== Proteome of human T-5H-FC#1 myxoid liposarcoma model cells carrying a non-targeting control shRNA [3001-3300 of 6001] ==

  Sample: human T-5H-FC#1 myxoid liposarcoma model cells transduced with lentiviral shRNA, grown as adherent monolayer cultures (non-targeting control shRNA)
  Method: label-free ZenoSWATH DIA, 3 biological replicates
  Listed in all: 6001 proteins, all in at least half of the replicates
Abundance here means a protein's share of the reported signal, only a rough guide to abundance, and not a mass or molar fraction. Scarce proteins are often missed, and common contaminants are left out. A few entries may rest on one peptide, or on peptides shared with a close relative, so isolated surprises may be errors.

Cysteine-rich protein 2 (CRIP2): 37 ppm; Inner nuclear membrane protein Man1 (LEMD3): 37 ppm; Transport and Golgi organization protein 1 homolog (MIA3): 37 ppm; Transcriptional repressor p66-alpha (GATAD2A): 37 ppm; Probable ATP-dependent RNA helicase DDX49 (DDX49): 37 ppm; Death-inducer obliterator 1 (DIDO1): 37 ppm; Armadillo repeat-containing protein 6 (ARMC6): 37 ppm; SOGA1: 37 ppm; RNA-binding protein 15 (RBM15): 37 ppm; RNA-binding protein 27 (RBM27): 37 ppm; Egl nine homolog 1 (EGLN1): 37 ppm; Guanine nucleotide-binding protein-like 3-like protein (GNL3L): 37 ppm; Ras-related protein Rab-4A (RAB4A): 37 ppm; Ankyrin repeat domain-containing protein 13A (ANKRD13A): 37 ppm; Death-associated protein kinase 3 (DAPK3): 37 ppm; HMG box transcription factor BBX (BBX): 37 ppm; U4/U6.U5 small nuclear ribonucleoprotein 27 kDa protein (SNRNP27): 37 ppm; Nuclear receptor 2C2-associated protein (NR2C2AP): 37 ppm.
Tensin-1 (TNS1): 37 ppm; Large ribosomal subunit protein mL62 (MRPL58): 37 ppm; Heme oxygenase 1 (HMOX1): 37 ppm; Phosphatidylinositol 4-phosphate 3-kinase C2 domain-containing subunit alpha (PIK3C2A): 37 ppm; Testis-expressed protein 10 (TEX10): 37 ppm; Coiled-coil and C2 domain-containing protein 1B (CC2D1B): 37 ppm; Acyl-CoA-binding domain-containing protein 6 (ACBD6): 37 ppm; Chloride channel CLIC-like protein 1 (CLCC1): 37 ppm; Small ribosomal subunit protein mS33 (MRPS33): 37 ppm; RNA guanine-N7 methyltransferase activating subunit (RAMAC): 37 ppm; Microtubule-associated protein RP/EB family member 3 (MAPRE3): 37 ppm; NADH dehydrogenase [ubiquinone] 1 alpha subcomplex subunit 11 (NDUFA11): 37 ppm; Conserved oligomeric Golgi complex subunit 6 (COG6): 37 ppm; Protein ENL (MLLT1): 37 ppm; NAD kinase 2, mitochondrial (NADK2): 37 ppm; Cysteine-rich PDZ-binding protein (CRIPT): 37 ppm; Ribosome biogenesis regulatory protein homolog (RRS1): 37 ppm; RNA-binding protein 41 (RBM41): 37 ppm.
Ras-related protein Rab-8B (RAB8B): 37 ppm; Ras-related protein Rab-27B (RAB27B): 37 ppm; Phosphoribosyl pyrophosphate synthase-associated protein 1 (PRPSAP1): 37 ppm; RNA polymerase II subunit A C-terminal domain phosphatase (CTDP1): 37 ppm; GDP-Man:Man(3)GlcNAc(2)-PP-Dol alpha-1,2-mannosyltransferase (ALG11): 37 ppm; Protein Njmu-R1 (C17orf75): 37 ppm; General transcription and DNA repair factor IIH helicase subunit XPD (ERCC2): 37 ppm; Small ribosomal subunit protein uS14m (MRPS14): 36 ppm; DNA repair protein XRCC4 (XRCC4): 36 ppm; Choline/ethanolaminephosphotransferase 1 (CEPT1): 36 ppm; Pyruvate dehydrogenase protein X component, mitochondrial (PDHX): 36 ppm; Dolichyl-phosphate beta-glucosyltransferase (ALG5): 36 ppm; Bifunctional UDP-N-acetylglucosamine 2-epimerase/N-acetylmannosamine kinase (GNE): 36 ppm; Large ribosomal subunit protein uL13m (MRPL13): 36 ppm; Tubulin--tyrosine ligase-like protein 12 (TTLL12): 36 ppm; LanC-like protein 2 (LANCL2): 36 ppm; Serine/threonine-protein phosphatase 6 regulatory subunit 3 (PPP6R3): 36 ppm; Neuron navigator 1 (NAV1): 36 ppm.
Golgi SNAP receptor complex member 2 (GOSR2): 36 ppm; Borealin (CDCA8): 36 ppm; Nuclear inhibitor of protein phosphatase 1 (PPP1R8): 36 ppm; Sphingosine-1-phosphate lyase 1 (SGPL1): 36 ppm; Mitochondrial import receptor subunit TOM20 homolog (TOMM20): 36 ppm; Transmembrane protein 87A (TMEM87A): 36 ppm; Microtubule-associated protein RP/EB family member 2 (MAPRE2): 36 ppm; BRO1 domain-containing protein BROX (BROX): 36 ppm; B-cell CLL/lymphoma 9-like protein (BCL9L): 36 ppm; Small ribosomal subunit protein uS10m (MRPS10): 36 ppm; V-type proton ATPase subunit S1 (ATP6AP1): 36 ppm; Armadillo repeat-containing protein 8 (ARMC8): 36 ppm; Alpha-mannosidase 2 (MAN2A1): 36 ppm; DNA topoisomerase 2-alpha (TOP2A): 36 ppm; Leucine-rich repeat-containing protein 40 (LRRC40): 36 ppm; Kinesin-like protein KIF22 (KIF22): 36 ppm; Histone deacetylase 7 (HDAC7): 36 ppm; SH3 and PX domain-containing protein 2B (SH3PXD2B): 36 ppm.
YTH domain-containing family protein 2 (YTHDF2): 36 ppm; SPRY domain-containing protein 4 (SPRYD4): 36 ppm; Retinol dehydrogenase 14 (RDH14): 36 ppm; Signal transducer and activator of transcription 6 (STAT6): 36 ppm; Ubiquitin-conjugating enzyme E2 G1 (UBE2G1): 36 ppm; Epidermal growth factor receptor substrate 15-like 1 (EPS15L1): 36 ppm; Tyrosyl-DNA phosphodiesterase 2 (TDP2): 36 ppm; DNA methyltransferase 1-associated protein 1 (DMAP1): 36 ppm; GA-binding protein alpha chain (GABPA): 36 ppm; Testis-specific Y-encoded-like protein 5 (TSPYL5): 36 ppm; POC1 centriolar protein homolog B (POC1B): 36 ppm; Osteopetrosis-associated transmembrane protein 1 (OSTM1): 36 ppm; Golgi SNAP receptor complex member 1 (GOSR1): 36 ppm; Serine/threonine-protein kinase 3 (STK3): 36 ppm; Small ribosomal subunit protein uS11m (MRPS11): 36 ppm; Lipoamide acyltransferase component of branched-chain alpha-keto acid dehydrogenase complex, mitochondrial (DBT): 36 ppm; 3-ketoacyl-CoA thiolase, peroxisomal (ACAA1): 36 ppm; Tubulin beta-1 chain (TUBB1): 36 ppm.
Prolyl endopeptidase-like (PREPL): 36 ppm; Leukocyte elastase inhibitor (SERPINB1): 36 ppm; Ras-related protein Rab-5A (RAB5A): 36 ppm; Splicing regulator SDE2 (SDE2): 36 ppm; Activity-dependent neuroprotector homeobox protein (ADNP): 36 ppm; Exocyst complex component 1 (EXOC1): 36 ppm; pre-rRNA 2'-O-ribose RNA methyltransferase FTSJ3 (FTSJ3): 35 ppm; 5-formyltetrahydrofolate cyclo-ligase (MTHFS): 35 ppm; Protein SAAL1 (SAAL1): 35 ppm; Putative protein-lysine deacylase ABHD14B (ABHD14B): 35 ppm; Serum paraoxonase/arylesterase 2 (PON2): 35 ppm; Protein FAM83G (FAM83G): 35 ppm; Urea transporter 1 (SLC14A1): 35 ppm; Protein PAT1 homolog 1 (PATL1): 35 ppm; Protein kinase C delta type (PRKCD): 35 ppm; Myeloid differentiation primary response protein MyD88 (MYD88): 35 ppm; Galactokinase (GALK1): 35 ppm; Translation initiation factor eIF2B subunit gamma (EIF2B3): 35 ppm.
Negative elongation factor A (NELFA): 35 ppm; Cullin-1 (CUL1): 35 ppm; Centrosomal protein of 97 kDa (CEP97): 35 ppm; Rho GTPase-activating protein 7 (DLC1): 35 ppm; Eukaryotic translation initiation factor 4 gamma 3 (EIF4G3): 35 ppm; Mini-chromosome maintenance complex-binding protein (MCMBP): 35 ppm; Calcium uniporter protein, mitochondrial (MCU): 35 ppm; TRIO and F-actin-binding protein (TRIOBP): 35 ppm; Sterile alpha motif domain-containing protein 9 (SAMD9): 35 ppm; Zinc finger protein ubi-d4 (DPF2): 35 ppm; Ribonuclease P protein subunit p29 (POP4): 35 ppm; Dolichyl-diphosphooligosaccharide--protein glycosyltransferase subunit TUSC3 (TUSC3): 35 ppm; Protein Wnt-5a (WNT5A): 35 ppm; Transmembrane protein 11, mitochondrial (TMEM11): 35 ppm; Mothers against decapentaplegic homolog 4 (SMAD4): 35 ppm; NADH dehydrogenase [ubiquinone] 1 alpha subcomplex subunit 3 (NDUFA3): 35 ppm; GPI-anchor transamidase component PIGT (PIGT): 35 ppm; Esterase OVCA2 (OVCA2): 35 ppm.
Pre-rRNA-processing protein TSR2 homolog (TSR2): 35 ppm; Endoplasmic reticulum-Golgi intermediate compartment protein 2 (ERGIC2): 35 ppm; Ceramide glucosyltransferase (UGCG): 35 ppm; Bromodomain-containing protein 2 (BRD2): 35 ppm; Deubiquitinase OTUD6B (OTUD6B): 35 ppm; Prenylated Rab acceptor protein 1 (RABAC1): 35 ppm; Protein RRP5 homolog (PDCD11): 35 ppm; Cyclin-dependent kinase 6 (CDK6): 35 ppm; Insulin-like growth factor-binding protein 3 (IGFBP3): 35 ppm; Glutamine synthetase (GLUL): 35 ppm; NADH dehydrogenase [ubiquinone] 1 alpha subcomplex subunit 7 (NDUFA7): 35 ppm; Renin receptor (ATP6AP2): 35 ppm; Overexpressed in colon carcinoma 1 protein (OCC1): 35 ppm; ATPase WRNIP1 (WRNIP1): 35 ppm; Retinol dehydrogenase 10 (RDH10): 35 ppm; N-acetylglucosamine-6-phosphate deacetylase (AMDHD2): 35 ppm; Pseudouridylate synthase TRUB1 (TRUB1): 34 ppm; F-box-like/WD repeat-containing protein TBL1XR1 (TBL1XR1): 34 ppm.
Large ribosomal subunit protein mL40 (MRPL40): 34 ppm; Caspase-1 (CASP1): 34 ppm; Acetoacetyl-CoA synthetase (AACS): 34 ppm; Small kinetochore-associated protein (KNSTRN): 34 ppm; Probable tRNA(His) guanylyltransferase (THG1L): 34 ppm; Fibronectin type III and SPRY domain-containing protein 1 (FSD1): 34 ppm; Protein YIPF3 (YIPF3): 34 ppm; Ankyrin repeat and LEM domain-containing protein 2 (ANKLE2): 34 ppm; Sialidase-1 (NEU1): 34 ppm; Spindlin-1 (SPIN1): 34 ppm; Ankyrin repeat domain-containing protein 17 (ANKRD17): 34 ppm; Zinc finger C3HC-type protein 1 (ZC3HC1): 34 ppm; Structural maintenance of chromosomes flexible hinge domain-containing protein 1 (SMCHD1): 34 ppm; Haloacid dehalogenase-like hydrolase domain-containing 5 (HDHD5): 34 ppm; Nuclear receptor-binding factor 2 (NRBF2): 34 ppm; Plasma membrane calcium-transporting ATPase 1 (ATP2B1): 34 ppm; Diphthine methyl ester synthase (DPH5): 34 ppm; Endoplasmic reticulum junction formation protein lunapark (LNPK): 34 ppm.
H(+)/Cl(-) exchange transporter 7 (CLCN7): 34 ppm; Telomere-associated protein RIF1 (RIF1): 34 ppm; Alanine--tRNA ligase, mitochondrial (AARS2): 34 ppm; Armadillo repeat-containing protein 10 (ARMC10): 34 ppm; Peptidyl-prolyl cis-trans isomerase FKBP5 (FKBP5): 34 ppm; Zinc finger CCCH domain-containing protein 4 (ZC3H4): 34 ppm; DNA ligase 1 (LIG1): 34 ppm; Pre-mRNA-splicing factor SYF2 (SYF2): 34 ppm; Adrenodoxin, mitochondrial (FDX1): 34 ppm; cAMP-dependent protein kinase inhibitor gamma (PKIG): 34 ppm; Helicase-like transcription factor (HLTF): 34 ppm; BUD13 homolog (BUD13): 34 ppm; Zinc finger protein 330 (ZNF330): 34 ppm; Tyrosine-protein kinase Yes (YES1): 34 ppm; Sorting nexin-27 (SNX27): 34 ppm; Lipopolysaccharide-induced tumor necrosis factor-alpha factor (LITAF): 34 ppm; Afadin (AFDN): 34 ppm; Unconventional prefoldin RPB5 interactor 1 (URI1): 34 ppm.
Phosphatidylinositol 3,4,5-trisphosphate 5-phosphatase 2 (INPPL1): 34 ppm; LIM and calponin homology domains-containing protein 1 (LIMCH1): 34 ppm; Small ribosomal subunit protein mS40 (MRPS18B): 34 ppm; Polycomb protein EED (EED): 34 ppm; Deoxynucleotidyltransferase terminal-interacting protein 2 (DNTTIP2): 34 ppm; E3 ubiquitin-protein ligase TRIM21 (TRIM21): 34 ppm; Stromal membrane-associated protein 2 (SMAP2): 34 ppm; CD9 antigen (CD9): 34 ppm; Long-chain-fatty-acid--CoA ligase 1 (ACSL1): 34 ppm; Vacuolar protein sorting-associated protein 11 homolog (VPS11): 34 ppm; Ribosome biogenesis protein NSA2 homolog (NSA2): 34 ppm; PHD and RING finger domain-containing protein 1 (PHRF1): 34 ppm; Lysine-specific histone demethylase 1A (KDM1A): 34 ppm; Protein Niban 1 (NIBAN1): 34 ppm; 60S ribosome subunit biogenesis protein NIP7 homolog (NIP7): 34 ppm; Lipase maturation factor 2 (LMF2): 34 ppm; Transcriptional regulator ATRX (ATRX): 34 ppm; THO complex subunit 1 (THOC1): 34 ppm.
Coatomer subunit zeta-2 (COPZ2): 34 ppm; GPI-anchor transamidase component GPAA1 (GPAA1): 34 ppm; Ferroptosis suppressor protein 1 (AIFM2): 34 ppm; E3 ubiquitin-protein ligase UBR5 (UBR5): 33 ppm; Legumain (LGMN): 33 ppm; Exocyst complex component 7 (EXOC7): 33 ppm; Palmitoyl-protein thioesterase 1 (PPT1): 33 ppm; Dual specificity mitogen-activated protein kinase kinase 2 (MAP2K2): 33 ppm; Dynamin-1 (DNM1): 33 ppm; Ribosomal biogenesis protein LAS1L (LAS1L): 33 ppm; Chromatin modification-related protein MEAF6 (MEAF6): 33 ppm; Hydroxymethylglutaryl-CoA lyase, mitochondrial (HMGCL): 33 ppm; Neurochondrin (NCDN): 33 ppm; SAM and SH3 domain-containing protein 1 (SASH1): 33 ppm; N(6)-adenosine-methyltransferase catalytic subunit METTL3 (METTL3): 33 ppm; PIH1 domain-containing protein 1 (PIH1D1): 33 ppm; Pentraxin-related protein PTX3 (PTX3): 33 ppm; Shiftless antiviral inhibitor of ribosomal frameshifting protein (SHFL): 33 ppm.
DET1- and DDB1-associated protein 1 (DDA1): 33 ppm; Myomegalin (PDE4DIP): 33 ppm; Mediator of RNA polymerase II transcription subunit 4 (MED4): 33 ppm; E3 ubiquitin-protein ligase Itchy homolog (ITCH): 33 ppm; Bcl-2-like protein 1 (BCL2L1): 33 ppm; AP-1 complex subunit sigma-1A (AP1S1): 33 ppm; Pre-mRNA-processing factor 17 (CDC40): 33 ppm; RNA exonuclease 4 (REXO4): 33 ppm; CDK-activating kinase assembly factor MAT1 (MNAT1): 33 ppm; C4orf3: 33 ppm; Rab11 family-interacting protein 5 (RAB11FIP5): 33 ppm; Transcription factor JunB (JUNB): 33 ppm; Biorientation of chromosomes in cell division protein 1-like 1 (BOD1L1): 33 ppm; ER membrane protein complex subunit 6 (EMC6): 33 ppm; Mediator of RNA polymerase II transcription subunit 17 (MED17): 33 ppm; Endothelial cell-specific molecule 1 (ESM1): 33 ppm; Heterogeneous nuclear ribonucleoprotein L-like (HNRNPLL): 33 ppm; Extracellular matrix protein 1 (ECM1): 33 ppm.
Protein transport protein Sec24B (SEC24B): 33 ppm; Forkhead box protein P1 (FOXP1): 33 ppm; DNA polymerase delta subunit 2 (POLD2): 33 ppm; Thioredoxin reductase 2, mitochondrial (TXNRD2): 33 ppm; Coiled-coil domain-containing protein 9B (CCDC9B): 33 ppm; Geminin (GMNN): 33 ppm; Protein Hikeshi (HIKESHI): 33 ppm; Large ribosomal subunit protein mL48 (MRPL48): 33 ppm; Brefeldin A-inhibited guanine nucleotide-exchange protein 1 (ARFGEF1): 33 ppm; Inositol hexakisphosphate and diphosphoinositol-pentakisphosphate kinase 2 (PPIP5K2): 33 ppm; Armadillo repeat-containing X-linked protein 1 (ARMCX1): 33 ppm; Golgi integral membrane protein 4 (GOLIM4): 33 ppm; Deoxyribose-phosphate aldolase (DERA): 33 ppm; GTPase KRas (KRAS): 33 ppm; Ubiquitin-conjugating enzyme E2 G2 (UBE2G2): 33 ppm; VWFA and cache domain-containing protein 1 (CACHD1): 33 ppm; ATP-binding cassette sub-family D member 3 (ABCD3): 33 ppm; DCN1-like protein 1 (DCUN1D1): 33 ppm.
Something about silencing protein 10 (UTP3): 33 ppm; Transcription initiation factor TFIID subunit 2 (TAF2): 33 ppm; RNA-binding protein 34 (RBM34): 33 ppm; Solute carrier family 22 member 3 (SLC22A3): 33 ppm; Chitinase domain-containing protein 1 (CHID1): 32 ppm; Oxysterol-binding protein-related protein 9 (OSBPL9): 32 ppm; Disks large-associated protein 5 (DLGAP5): 32 ppm; Lys-63-specific deubiquitinase BRCC36 (BRCC3): 32 ppm; Serine/threonine-protein kinase 10 (STK10): 32 ppm; Ganglioside GM2 activator (GM2A): 32 ppm; Nuclear speckle splicing regulatory protein 1 (NSRP1): 32 ppm; SLC35A4: 32 ppm; Breast cancer anti-estrogen resistance protein 1 (BCAR1): 32 ppm; Heat shock factor protein 1 (HSF1): 32 ppm; 5'-AMP-activated protein kinase subunit gamma-1 (PRKAG1): 32 ppm; NF-kappa-B essential modulator (IKBKG): 32 ppm; Proline-rich basic protein 1 (PROB1): 32 ppm; DnaJ homolog subfamily A member 3, mitochondrial (DNAJA3): 32 ppm.
Tripartite motif-containing protein 3 (TRIM3): 32 ppm; Arf-GAP domain and FG repeat-containing protein 1 (AGFG1): 32 ppm; ER membrane protein complex subunit 10 (EMC10): 32 ppm; F-box only protein 22 (FBXO22): 32 ppm; Crooked neck-like protein 1 (CRNKL1): 32 ppm; Protein SDA1 homolog (SDAD1): 32 ppm; Lysophospholipid acyltransferase 5 (LPCAT3): 32 ppm; Gem-associated protein 6 (GEMIN6): 32 ppm; Sorting nexin-9 (SNX9): 32 ppm; DNA-3-methyladenine glycosylase (MPG): 32 ppm; Endoplasmic reticulum lectin 1 (ERLEC1): 32 ppm; Vesicle transport through interaction with t-SNAREs homolog 1B (VTI1B): 32 ppm; Ras-related protein Rab-22A (RAB22A): 32 ppm; Sigma non-opioid intracellular receptor 1 (SIGMAR1): 32 ppm; E3 ubiquitin-protein ligase TRIM56 (TRIM56): 32 ppm; Protein mono-ADP-ribosyltransferase PARP14 (PARP14): 32 ppm; Activating signal cointegrator 1 complex subunit 2 (ASCC2): 32 ppm; Aminopeptidase N (ANPEP): 32 ppm.
5'-nucleotidase domain-containing protein 3 (NT5DC3): 32 ppm; Beta-galactosidase (GLB1): 32 ppm; Unconventional myosin-VI (MYO6): 32 ppm; eEF1A lysine and N-terminal methyltransferase (METTL13): 32 ppm; DCN1-like protein 5 (DCUN1D5): 32 ppm; [Pyruvate dehydrogenase [acetyl-transferring]]-phosphatase 1, mitochondrial (PDP1): 32 ppm; Arf-GAP with Rho-GAP domain, ANK repeat and PH domain-containing protein 1 (ARAP1): 32 ppm; Protein HTATIP2 (HTATIP2): 32 ppm; Dimethyladenosine transferase (DIMT1): 32 ppm; RNA-binding protein 5 (RBM5): 32 ppm; Casein kinase I isoform delta (CSNK1D): 32 ppm; Tyrosine-protein kinase receptor UFO (AXL): 32 ppm.